**Flavobacterium johnsoniae Fjoh_0367, Citrate synthase**

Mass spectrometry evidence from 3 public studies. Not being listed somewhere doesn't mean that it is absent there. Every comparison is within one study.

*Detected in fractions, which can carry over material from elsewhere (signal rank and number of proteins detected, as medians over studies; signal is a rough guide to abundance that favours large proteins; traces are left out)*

* cultured cells, soluble fraction  #22 of 2400 (1 study)
* cultured cells, culture medium  #43 of 1200 (1 study)
* cultured cells, outer membrane  #98 of 1800 (1 study)
* cultured cells, membranes  #170 of 1700 (2 studies, 160 to 180)